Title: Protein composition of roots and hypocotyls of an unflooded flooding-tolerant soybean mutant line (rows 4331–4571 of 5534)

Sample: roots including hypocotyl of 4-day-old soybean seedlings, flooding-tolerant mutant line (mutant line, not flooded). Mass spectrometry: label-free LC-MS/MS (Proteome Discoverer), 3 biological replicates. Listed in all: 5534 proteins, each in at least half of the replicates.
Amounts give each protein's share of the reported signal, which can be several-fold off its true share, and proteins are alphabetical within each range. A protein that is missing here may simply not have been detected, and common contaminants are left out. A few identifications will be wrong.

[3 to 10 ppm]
A0A024FRX1 (Glycosyltransferase); BZIP51 (BZIP domain-containing protein); C4H1 (Trans-cinnamate 4-monooxygenase); C6SVN5 (Phytocyanin domain-containing protein); C6SZ73 (Protein RER1); C6T470 (Uncharacterized protein); C6T8H4 (Hydrolase_4 domain-containing protein); C6TFN8 (S1 motif domain-containing protein); C6TGB4 (Uncharacterized protein).
C6THU1 (Uncharacterized protein); C6TK48 (Uncharacterized protein); C6TMQ0 (UGT79B129); CYP16 (Peptidylprolyl isomerase); F6'H1 (Putative Fe(II)-and 2-oxoglutaratedependent dioxygenase); FER2-1 (Ferritin); GLYMA_01G054000 (Eukaryotic translation initiation factor 5A); GLYMA_01G231900 (Rieske domain-containing protein); GLYMA_02G186900 (EF-hand domain-containing protein).
GLYMA_02G244400 (Protein kinase domain-containing protein); GLYMA_03G129700 (Cystathionine beta-lyase, chloroplastic); GLYMA_03G173800 (TPR_REGION domain-containing protein); GLYMA_03G208700 (Zerumbone synthase); GLYMA_05G011600 (Protein kinase domain-containing protein); GLYMA_05G141900 (Ornithine aminotransferase); GLYMA_05G208700 (Aquaporin PIP1-5); GLYMA_06G019900 (MaoC-like domain-containing protein); GLYMA_06G188000 (5-formyltetrahydrofolate cyclo-ligase).
GLYMA_06G240100 (Probable bifunctional methylthioribulose-1-phosphate dehydratase/enolase-phosphatase E1); GLYMA_07G060800 (Copper ion binding); GLYMA_08G008000 (ANK_REP_REGION domain-containing protein); GLYMA_08G034700 (Protein phosphatase 1 regulatory subunit pprA); GLYMA_08G178900 (CG-1 domain-containing protein); GLYMA_09G188600 (Cell wall hydroxyproline-rich glycoprotein); GLYMA_10G044000 (ADF-H domain-containing protein); GLYMA_11G106400 (Peptidyl-prolyl cis-trans isomerase); GLYMA_11G151800 (Cellulose synthase-like protein G1).
GLYMA_12G086800 (Acid phosphatase); GLYMA_13G269000 (Uncharacterized protein); GLYMA_13G289300 (Ras-related protein Rab11D); GLYMA_15G026500 (Lipoxygenase); GLYMA_15G163500 (Peroxidase); GLYMA_16G096300 (Enoyl reductase (ER) domain-containing protein); GLYMA_17G124500 (Tr-type G domain-containing protein); GLYMA_17G222800 (3-hydroxyisobutyryl-CoA hydrolase); GLYMA_17G223300 (Uncharacterized protein).
GLYMA_17G259200 (Vacuolar protein sorting-associated protein 35); GLYMA_18G237600 (Uncharacterized protein); GLYMA_19G207500 (OTU domain-containing protein); GLYMA_20G153900 (PfkB domain-containing protein); GLYMA_20G196900 (Superoxide dismutase); GmATG3a (Autophagy-related protein 3); HDA14 (Histone deacetylase); HDA7 (Histone deacetylase); LOC100127420 (15-cis-phytoene desaturase, chloroplastic/chromoplastic).
LOC100305597 (G10 protein); LOC100305741 (Large ribosomal subunit protein uL29c); LOC100306174 (60S ribosomal protein L18a); LOC100306274 (Uncharacterized protein); LOC100499893 (Peptide-methionine (R)-S-oxide reductase); LOC100500321 (Dolichol-phosphate mannosyltransferase subunit 1); LOC100500545 (Usp domain-containing protein); LOC100527220 (RRM domain-containing protein); LOC100527403 (4HBT domain-containing protein).
LOC100775183 (C2 NT-type domain-containing protein); LOC100775478 (Uncharacterized protein); LOC100775661 (Uncharacterized protein); LOC100776095 (AAA domain-containing protein); LOC100776273 (Uncharacterized protein); LOC100776332 (Pyruvate decarboxylase); LOC100776352 (C2H2-type domain-containing protein); LOC100776393 (Methyltransf_11 domain-containing protein); LOC100776447 (Uncharacterized protein).
LOC100776502 (Zeta-carotene desaturase); LOC100776740 (Hydroxyproline O-arabinosyltransferase-like domain-containing protein); LOC100777000 (UBX domain-containing protein); LOC100777048 (Mitochondrial adenine nucleotide transporter ADNT1); LOC100777056 (Cytochrome c domain-containing protein); LOC100777157 (Spermidine hydroxycinnamoyl transferase); LOC100777200 (Threonine dehydratase); LOC100777464 (DUF1421 domain-containing protein); LOC100777663 (Glyco_18 domain-containing protein).
LOC100777735 (Exocyst subunit Exo70 family protein); LOC100777973 (NEDD8-activating enzyme E1 regulatory subunit); LOC100778112 (50S ribosomal protein L9, chloroplastic); LOC100778321 (Phosphoglucomutase (alpha-D-glucose-1,6-bisphosphate-dependent)); LOC100778374 (PRA1 family protein); LOC100778421 (Saposin B-type domain-containing protein); LOC100778506 (Aconitate hydratase); LOC100778776 (Nucleoporin Nup43); LOC100778886 (ALOG domain-containing protein).
LOC100780697 (DUF3700 domain-containing protein); LOC100780915 (Lipase_GDSL domain-containing protein); LOC100780997 (Nck-associated protein 1); LOC100781090 (RNA helicase); LOC100781113 (indole-3-acetaldehyde oxidase); LOC100781147 (PPR_long domain-containing protein); LOC100781996 (Cellulose synthase); LOC100782579 (PCI domain-containing protein); LOC100782682 (Hyccin).
LOC100782700 (Metal-nicotianamine transporter YSL6); LOC100783091 (Amine oxidase); LOC100783822 (Heat shock cognate 70 kDa protein); LOC100783870 (Elongator complex protein 2); LOC100784234 (4-coumarate--CoA ligase-like 9); LOC100784238 (Uncharacterized protein); LOC100784576 (Phospholipid scramblase); LOC100784693 (Uncharacterized protein); LOC100784911 (Protein odr-4 homolog).
LOC100785014 (Dynamin-related protein 3A); LOC100785270 (Pectin acetylesterase); LOC100785371 (Cytochrome b561 and DOMON domain-containing protein); LOC100785453 (RCK N-terminal domain-containing protein); LOC100785901 (Calnexin homolog); LOC100786941 (Serine/threonine-protein phosphatase 2A 55 kDa regulatory subunit B); LOC100787097 (Aspartate carbamoyltransferase); LOC100787451 (Phosphopyruvate hydratase); LOC100787635 (Methyltransferase).
LOC100788515 (RRM domain-containing protein); LOC100788752 (CBS domain-containing protein); LOC100789468 (Inositol-1,4,5-trisphosphate 5-phosphatase); LOC100790130 (Protein farnesyltransferase/geranylgeranyltransferase type-1 subunit alpha); LOC100790623 (Aldo_ket_red domain-containing protein); LOC100790626 (Ribosomal_L12 domain-containing protein); LOC100790745 (non-specific serine/threonine protein kinase); LOC100791148 (Stress-response A/B barrel domain-containing protein); LOC100791341 (Chorismate mutase).
LOC100791455 (Protein kinase domain-containing protein); LOC100791851 (Gfo/Idh/MocA-like oxidoreductase N-terminal domain-containing protein); LOC100792002 (Transmembrane 9 superfamily member); LOC100792174 (60S ribosomal protein L3); LOC100792380 (MlaD domain-containing protein); LOC100792493 (ATP phosphoribosyltransferase); LOC100793908 (PKS_ER domain-containing protein); LOC100794335 (Oxysterol-binding protein); LOC100794470 (Nop domain-containing protein).
LOC100794530 (MICOS complex subunit MIC60); LOC100795114 (MoCF_biosynth domain-containing protein); LOC100795313 (Protein transport protein Sec61 subunit beta); LOC100795585 (Gamma-tubulin complex component); LOC100795836 (Plasma membrane ATPase); LOC100795884 (Phosphatidate phosphatase); LOC100795926 (AMP-binding domain-containing protein); LOC100796047 (Annexin); LOC100796183 (Histone H2A).
LOC100796541 (Glucose-6-phosphate 1-dehydrogenase); LOC100796658 (Protein kinase domain-containing protein); LOC100797033 (UDP-arabinopyranose mutase 5); LOC100797166 (Elongation factor Ts, mitochondrial); LOC100797338 (Soyasaponin III rhamnosyltransferase); LOC100798089 (RRM domain-containing protein); LOC100798507 (Phosphatidylinositol-specific phospholipase C X domain-containing protein); LOC100799082 (RNA helicase); LOC100799118 (Protein kinase domain-containing protein).
LOC100799460 (NTP_transferase domain-containing protein); LOC100799842 (Peroxygenase 5); LOC100800510 (EF-hand domain-containing protein); LOC100800753 (Uroporphyrinogen decarboxylase); LOC100800771 (CTLH domain-containing protein); LOC100800781 (Uncharacterized protein); LOC100800877 (RRM domain-containing protein); LOC100801231 (Pectinesterase); LOC100801743 (4-hydroxy-3-methylbut-2-en-1-yl diphosphate synthase (ferredoxin), chloroplastic).
LOC100801940 (Hexosyltransferase); LOC100803441 (GYF domain-containing protein); LOC100803601 (Nuclear matrix constituent protein 1-like protein); LOC100804189 (Glycosyltransferase); LOC100804203 (CHD3-type chromatin-remodeling factor PICKLE); LOC100804389 (Dihydroorotase); LOC100804529 (Prohibitin); LOC100804975 (DNA-directed RNA polymerase subunit); LOC100805032 (Senescence domain-containing protein).
LOC100805255 (CCT-alpha); LOC100805370 (PX domain-containing protein); LOC100805448 (S-adenosylmethionine synthase); LOC100806517 (Nuclear pore complex protein NUP214); LOC100806780 (Pentacotripeptide-repeat region of PRORP domain-containing protein); LOC100807065 (Biotin carboxyl carrier protein of acetyl-CoA carboxylase); LOC100807075 (MHD domain-containing protein); LOC100807194 (acetyl-CoA C-acyltransferase); LOC100807195 (MORF/ORRM1/DAG-like MORF domain-containing protein).
LOC100807221 (Peptidase A1 domain-containing protein); LOC100807514 (EGF_CA domain-containing protein); LOC100807531 (EF-hand domain-containing protein); LOC100807557 (Sec23/Sec24 trunk domain-containing protein); LOC100808386 (TPR_REGION domain-containing protein); LOC100808834 (Uncharacterized protein); LOC100808935 (poly(A)-specific ribonuclease); LOC100809116 (BEACH domain-containing protein); LOC100809293 (Uncharacterized protein).
LOC100809465 (Serine/threonine-protein phosphatase); LOC100809666 (Trafficking protein particle complex subunit 8); LOC100809788 (Enoyl-CoA hydratase); LOC100809869 (Rab-GAP TBC domain-containing protein); LOC100810326 (Uncharacterized protein); LOC100810503 (L-ascorbate oxidase); LOC100810539 (Folylpolyglutamate synthase); LOC100810730 (Glutamyl-tRNA synthetase); LOC100810905 (Hexosyltransferase).
LOC100811137 (Uncharacterized protein); LOC100811473 (1,3-beta-glucan synthase); LOC100811490 (Protein kinase domain-containing protein); LOC100812530 (Methyltransferase); LOC100812787 (RNA uridylyltransferase); LOC100813179 (Aminopeptidase); LOC100813185 (Ent-kaurenoic acid oxidase); LOC100813194 (Beta-glucosidase); LOC100813239 (RRM domain-containing protein).
LOC100813443 (Importin N-terminal domain-containing protein); LOC100814061 (FRIGIDA-like protein); LOC100814871 (DUF3700 domain-containing protein); LOC100815070 (Fructose-bisphosphate aldolase); LOC100815598 (COP1-interacting protein 7); LOC100815825 (Cellulose synthase-like protein E1); LOC100816157 (non-specific serine/threonine protein kinase); LOC100816336 (tRNA(Phe) (4-demethylwyosine(37)-C(7)) aminocarboxypropyltransferase); LOC100816401 (Protein GPR107).
LOC100816705 (Uncharacterized protein); LOC100817031 (Protein RER1); LOC100817394 (Eukaryotic translation initiation factor 3 subunit B); LOC100817460 (Protein kinase domain-containing protein); LOC100817569 (C2H2-type domain-containing protein); LOC100817833 (Uncharacterized protein); LOC100818326 (RNA helicase); LOC100818365 (Peptidase A1 domain-containing protein); LOC100818529 (Pectate lyase superfamily protein domain-containing protein).
LOC100818536 (Glyco_transf_20 domain-containing protein); LOC100818764 (Elongator complex protein 3); LOC100818776 (Branched-chain-amino-acid aminotransferase); LOC100818805 (Uncharacterized protein); LOC100818828 (type I protein arginine methyltransferase); LOC100819672 (RRM domain-containing protein); LOC102666594 (C2 domain-containing protein); LOC102668807 (Lipase_GDSL domain-containing protein); odc1 (Ornithine decarboxylase).
PIP2-8 (Uncharacterized protein); PTS1 (Pterocarpan synthase 1); Q06A75 (PHD5); rpl16 (Large ribosomal subunit protein uL16c); SLD1.4 (Cytochrome b5 heme-binding domain-containing protein); TIL' (Temperature-induced lipocalin); WBb225L1.7 (DNA helicase).